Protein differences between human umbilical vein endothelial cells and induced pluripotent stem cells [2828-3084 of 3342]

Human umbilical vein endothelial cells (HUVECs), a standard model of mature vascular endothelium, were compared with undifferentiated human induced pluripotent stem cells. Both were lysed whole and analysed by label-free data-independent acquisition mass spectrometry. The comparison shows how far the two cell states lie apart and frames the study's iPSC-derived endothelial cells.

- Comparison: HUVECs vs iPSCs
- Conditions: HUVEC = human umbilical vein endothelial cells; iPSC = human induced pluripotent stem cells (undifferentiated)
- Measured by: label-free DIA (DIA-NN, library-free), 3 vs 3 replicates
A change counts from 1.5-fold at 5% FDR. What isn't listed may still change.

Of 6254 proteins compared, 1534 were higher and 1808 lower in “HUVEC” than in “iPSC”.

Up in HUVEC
SEPTIN6: 2.1x, 3/3 agree, q=0.01; ARFGAP2: 2.1x, 3/3 agree, q=0.02; FOCAD: 2.1x, 3/3 agree, q=0.01; GNB2: 2.1x, 3/3 agree, q=0.002; PGP: 2.1x, 3/3 agree, q=0.05; MBOAT7: 2.1x, 3/3 agree, q=0.004; ARCN1: 2.1x, 3/3 agree, q=0.007; GGA1: 2.1x, 3/3 agree, q=0.04; CCDC124: 2.1x, 3/3 agree, q=0.02; RAB3D: 2.1x, 3/3 agree, q=0.02; OCRL: 2.1x, 3/3 agree, q=0.01; TIPRL: 2.1x, 3/3 agree, q=0.03; NUMB: 2.1x, 3/3 agree, q=0.008; C8orf33: 2.1x, 3/3 agree, q=0.03; SHC1: 2.1x, 3/3 agree, q=0.02; FAM50A: 2.1x, 3/3 agree, q=0.01; ALCAM: 2.1x, 3/3 agree, q=0.007; HIBADH: 2.1x, 3/3 agree, q=0.01; TMED5: 2.1x, 3/3 agree, q=0.004; DENND10: 2.1x, 3/3 agree, q=0.04; TTC28: 2.1x, 3/3 agree, q=0.03; RBX1: 2.1x, 3/3 agree, q=0.02; DGUOK: 2.1x, 3/3 agree, q=0.02; GMPPB: 2.1x, 3/3 agree, q=0.03; PRKD2: 2.1x, 3/3 agree, q=0.03; MT-ND1: 2.1x, 3/3 agree, q=0.005; SLC33A1: 2.1x, 3/3 agree, q=0.005; SEPHS2: 2x, 3/3 agree, q=0.04; DYNC1H1: 2x, 3/3 agree, q=0.007; LRRC8A: 2x, 3/3 agree, q=0.007.
VPS35: 2x, 3/3 agree, q=0.009; SKIC2: 2x, 3/3 agree, q=0.04; CORO1B: 2x, 3/3 agree, q=0.01; APP: 2x, 3/3 agree, q=0.01; SEC13: 2x, 3/3 agree, q=0.02; SEPTIN2: 2x, 3/3 agree, q=0.004; STK24: 2x, 3/3 agree, q=0.03; EIF2A: 2x, 3/3 agree, q=0.007; NDUFA7: 2x, 3/3 agree, q=0.01; DHRS1: 2x, 3/3 agree, q=0.04; AP3S1: 2x, 3/3 agree, q=0.04; TAOK3: 2x, 3/3 agree, q=0.04; ETFB: 2x, 3/3 agree, q=0.01; APMAP: 2x, 3/3 agree, q=0.006; HERC4: 2x, 3/3 agree, q=0.03; GNL1: 2x, 3/3 agree, q=0.02; AKR7A2: 2x, 3/3 agree, q=0.02; CPNE3: 2x, 3/3 agree, q=0.04; PNPLA6: 2x, 3/3 agree, q=0.009; RMDN1: 2x, 3/3 agree, q=0.02; RAB6A: 2x, 3/3 agree, q=0.02; NLRX1: 2x, 3/3 agree, q=0.04; HEATR5B: 2x, 3/3 agree, q=0.03; PTPN12: 2x, 3/3 agree, q=0.02; PPA2: 2x, 3/3 agree, q=0.02; ARFGAP1: 2x, 3/3 agree, q=0.05; FTSJ1: 2x, 3/3 agree, q=0.04; B3GAT3: 2x, 3/3 agree, q=0.01; CRBN: 2x, 3/3 agree, q=0.02; VPS53: 2x, 3/3 agree, q=0.01.
GLT8D1: 2x, 3/3 agree, q=0.04; CHMP6: 2x, 3/3 agree, q=0.03; ARL6IP4: 2x, 3/3 agree, q=0.02; GAK: 2x, 3/3 agree, q=0.03; HMGCL: 2x, 3/3 agree, q=0.01; G6PD: 2x, 3/3 agree, q=0.02; SUCLG1: 2x, 3/3 agree, q=0.009; NOVA2: 2x, 3/3 agree, q=0.01; PFN1: 2x, 3/3 agree, q=0.03; DLGAP4: 2x, 3/3 agree, q=0.04; EPS15L1: 2x, 3/3 agree, q=0.03; TRAPPC6B: 2x, 3/3 agree, q=0.02; FAM98A: 2x, 3/3 agree, q=0.01; BLTP2: 2x, 3/3 agree, q=0.04; TPD52L2: 2x, 3/3 agree, q=0.009; PDCD4: 2x, 3/3 agree, q=0.03; RPLP2: 2x, 3/3 agree, q=0.02; COPE: 2x, 3/3 agree, q=0.04; NDUFB6: 2x, 3/3 agree, q=0.008; MKRN2: 2x, 3/3 agree, q=0.03; SH3BGRL2: 2x, 3/3 agree, q=0.01; VPS4B: 2x, 3/3 agree, q=0.05; PPP1R7: 2x, 3/3 agree, q=0.05; GLMP: 1.9x, 3/3 agree, q=0.04; TALDO1: 1.9x, 3/3 agree, q=0.01; SUMF2: 1.9x, 3/3 agree, q=0.007; UROD: 1.9x, 3/3 agree, q=0.01; TOM1: 1.9x, 3/3 agree, q=0.02; BLOC1S6: 1.9x, 3/3 agree, q=0.05; ALDH16A1: 1.9x, 3/3 agree, q=0.01.
DCTN4: 1.9x, 3/3 agree, q=0.01; NOVA1/NOVA2: 1.9x, 3/3 agree, q=0.03; PKM: 1.9x, 3/3 agree, q=0.03; NCKAP1: 1.9x, 3/3 agree, q=0.02; BAG2: 1.9x, 3/3 agree, q=0.02; GBF1: 1.9x, 3/3 agree, q=0.009; SLC12A2: 1.9x, 3/3 agree, q=0.04; ERGIC2: 1.9x, 3/3 agree, q=0.01; FAR2: 1.9x, 3/3 agree, q=0.04; ADK: 1.9x, 3/3 agree, q=0.03; RRBP1: 1.9x, 3/3 agree, q=0.02; PRKACB: 1.9x, 3/3 agree, q=0.01; NEMF: 1.9x, 3/3 agree, q=0.05; LRRC59: 1.9x, 3/3 agree, q=0.01; SNX8: 1.9x, 3/3 agree, q=0.03; VPS18: 1.9x, 3/3 agree, q=0.01; DST: 1.9x, 3/3 agree, q=0.02; PCMT1: 1.9x, 3/3 agree, q=0.05; TXNDC9: 1.9x, 3/3 agree, q=0.05; SNAP91/PICALM: 1.9x, 3/3 agree, q=0.01; CTSL: 1.9x, 3/3 agree, q=0.05; STXBP1: 1.9x, 3/3 agree, q=0.02; ERP44: 1.9x, 3/3 agree, q=0.01; UBA1: 1.9x, 3/3 agree, q=0.01; HSD17B11: 1.9x, 3/3 agree, q=0.009; PIP4K2B: 1.9x, 3/3 agree, q=0.04; EIF2B5: 1.9x, 3/3 agree, q=0.02; TCAF1: 1.9x, 3/3 agree, q=0.03; MAP2K3: 1.9x, 3/3 agree, q=0.05; COPS3: 1.9x, 3/3 agree, q=0.02.
MGST3: 1.8x, 3/3 agree, q=0.01; TBC1D5: 1.8x, 3/3 agree, q=0.03; RAB14: 1.8x, 3/3 agree, q=0.005; VDAC3: 1.8x, 3/3 agree, q=0.02; CPOX: 1.8x, 3/3 agree, q=0.01; ETFDH: 1.8x, 3/3 agree, q=0.04; KLHL9/KLHL13: 1.8x, 3/3 agree, q=0.03; TXNL1: 1.8x, 3/3 agree, q=0.02; ACADS: 1.8x, 3/3 agree, q=0.05.

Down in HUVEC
TIMM17B: 2.2x, 3/3 agree, q=0.005; PPIL4: 2.2x, 3/3 agree, q=0.005; SARS2: 2.2x, 3/3 agree, q=0.005; MYO19: 2.2x, 3/3 agree, q=0.04; GNAI3: 2.2x, 3/3 agree, q=0.007; WIZ: 2.2x, 3/3 agree, q=0.02; POLDIP3: 2.2x, 3/3 agree, q=0.009; PPP6R3: 2.2x, 3/3 agree, q=0.02; PTPRF: 2.2x, 3/3 agree, q=0.008; LSG1: 2.2x, 3/3 agree, q=0.02; MARK2: 2.2x, 3/3 agree, q=0.04.
CCNK: 2.2x, 3/3 agree, q=0.02; SLC4A2: 2.2x, 3/3 agree, q=0.05; HACD3: 2.2x, 3/3 agree, q=0.009; CBX1: 2.2x, 3/3 agree, q=0.02; CSTF1: 2.2x, 3/3 agree, q=0.02; SURF2: 2.2x, 3/3 agree, q=0.05; IPO5: 2.2x, 3/3 agree, q=0.001; METTL16: 2.2x, 3/3 agree, q=0.02; GAR1: 2.2x, 3/3 agree, q=0.02; POLR1B: 2.2x, 3/3 agree, q=0.04; HAT1: 2.2x, 3/3 agree, q=0.03.
SRSF4: 2.2x, 3/3 agree, q=0.01; DMXL1: 2.2x, 3/3 agree, q=0.02; RSBN1: 2.2x, 2/2 agree, q=0.03; HCFC1: 2.2x, 3/3 agree, q=0.01; NUP42: 2.2x, 3/3 agree, q=0.04; SRP14: 2.2x, 3/3 agree, q=0.004; SLC25A17: 2.2x, 3/3 agree, q=0.01; CWC27: 2.2x, 3/3 agree, q=0.008; SMAD4: 2.2x, 3/3 agree, q=0.01; NARS2: 2.2x, 3/3 agree, q=0.02; AGPAT4: 2.2x, 3/3 agree, q=0.03.
TBL1XR1: 2.2x, 3/3 agree, q=0.04; CDC40: 2.2x, 3/3 agree, q=0.02; RNGTT: 2.2x, 3/3 agree, q=0.01; POLR1A: 2.2x, 3/3 agree, q=0.05; CYB5B: 2.2x, 3/3 agree, q=0.04; SLC4A7: 2.2x, 3/3 agree, q=0.008; GRAMD1A: 2.1x, 3/3 agree, q=0.03; CNOT9: 2.1x, 3/3 agree, q=0.04; TRABD: 2.1x, 3/3 agree, q=0.05; CMIP: 2.1x, 3/3 agree, q=0.03; ARL6IP6: 2.1x, 3/3 agree, q=0.02.
RBM26: 2.1x, 3/3 agree, q=0.009; LUC7L3: 2.1x, 3/3 agree, q=0.009; RCE1: 2.1x, 3/3 agree, q=0.008; WDR70: 2.1x, 3/3 agree, q=0.02; HNRNPA2B1: 2.1x, 3/3 agree, q=0.03; HACL1: 2.1x, 3/3 agree, q=0.01; MRPL27: 2.1x, 3/3 agree, q=0.04; MGST1: 2.1x, 3/3 agree, q=0.02; NHP2: 2.1x, 3/3 agree, q=0.02; BTAF1: 2.1x, 3/3 agree, q=0.02; CORO1A: 2.1x, 3/3 agree, q=0.05.
RRAS2: 2.1x, 3/3 agree, q=0.02; LUC7L: 2.1x, 3/3 agree, q=0.01; FASTKD2: 2.1x, 3/3 agree, q=0.02; POLRMT: 2.1x, 3/3 agree, q=0.02; KRR1: 2.1x, 3/3 agree, q=0.02; NT5DC2: 2.1x, 3/3 agree, q=0.03; FASTKD5: 2.1x, 3/3 agree, q=0.02; LSM2: 2.1x, 3/3 agree, q=0.004; UQCR10: 2.1x, 3/3 agree, q=0.03; CSE1L: 2.1x, 3/3 agree, q=0.005; ATF7IP: 2.1x, 3/3 agree, q=0.02.
PSPH: 2.1x, 3/3 agree, q=0.005; AKAP8L: 2.1x, 3/3 agree, q=0.01; C1GALT1: 2.1x, 3/3 agree, q=0.03; PPIL1: 2.1x, 3/3 agree, q=0.01; WDR48: 2.1x, 3/3 agree, q=0.02; TRMT10C: 2.1x, 3/3 agree, q=0.008; CCAR2: 2.1x, 3/3 agree, q=0.02; PIH1D1: 2.1x, 3/3 agree, q=0.03; CDC5L: 2.1x, 3/3 agree, q=0.03; WDR5: 2.1x, 3/3 agree, q=0.02; NUP62: 2.1x, 3/3 agree, q=0.006.
LSM4: 2.1x, 3/3 agree, q=0.004; XPO1: 2.1x, 3/3 agree, q=0.005; DHX8: 2.1x, 3/3 agree, q=0.02; DDX55: 2.1x, 3/3 agree, q=0.02; MLH1: 2.1x, 3/3 agree, q=0.03; MPV17L2: 2x, 3/3 agree, q=0.02; MED16: 2x, 3/3 agree, q=0.04; SART1: 2x, 3/3 agree, q=0.02; DNAJC16: 2x, 3/3 agree, q=0.01; CLCN7: 2x, 3/3 agree, q=0.02; NEDD4L: 2x, 3/3 agree, q=0.04.
CETN2: 2x, 3/3 agree, q=0.007; WBP4: 2x, 3/3 agree, q=0.05; KEAP1: 2x, 3/3 agree, q=0.02; GRWD1: 2x, 3/3 agree, q=0.02; OGA: 2x, 3/3 agree, q=0.03; METTL13: 2x, 3/3 agree, q=0.04; ROBO1: 2x, 3/3 agree, q=0.02; BCCIP: 2x, 3/3 agree, q=0.007; NUP214: 2x, 3/3 agree, q=0.02; CHD2: 2x, 3/3 agree, q=0.04; RBM7: 2x, 3/3 agree, q=0.04.
PTP4A2/PTP4A1: 2x, 3/3 agree, q=0.02; SF3B6: 2x, 3/3 agree, q=0.02; INTS13: 2x, 3/3 agree, q=0.02; RPUSD2: 2x, 3/3 agree, q=0.04; PRPF4: 2x, 3/3 agree, q=0.02; CSNK2B: 2x, 3/3 agree, q=0.009; FARP1: 2x, 3/3 agree, q=0.04; CHERP: 2x, 3/3 agree, q=0.01; PALS1: 2x, 3/3 agree, q=0.04; TCEA1: 2x, 3/3 agree, q=0.01; POLE3: 2x, 3/3 agree, q=0.03.
XRCC5: 2x, 3/3 agree, q=0.01; KDM3B: 2x, 3/3 agree, q=0.008; ABHD12: 2x, 3/3 agree, q=0.007; SMNDC1: 2x, 3/3 agree, q=0.007; RAVER2: 2x, 3/3 agree, q=0.04; UBR5: 2x, 3/3 agree, q=0.04; IPO11: 2x, 3/3 agree, q=0.04; SARNP: 2x, 3/3 agree, q=0.009; U2AF1: 2x, 3/3 agree, q=0.03; PC: 2x, 3/3 agree, q=0.02; FUBP1: 2x, 3/3 agree, q=0.02.
UPF2: 2x, 3/3 agree, q=0.02; EBP: 2x, 3/3 agree, q=0.02; TMX1: 2x, 3/3 agree, q=0.02; SACM1L: 2x, 3/3 agree, q=0.01; PTBP3: 2x, 3/3 agree, q=0.01; USP9X: 2x, 3/3 agree, q=0.03; ELAVL2: 2x, 3/3 agree, q=0.04.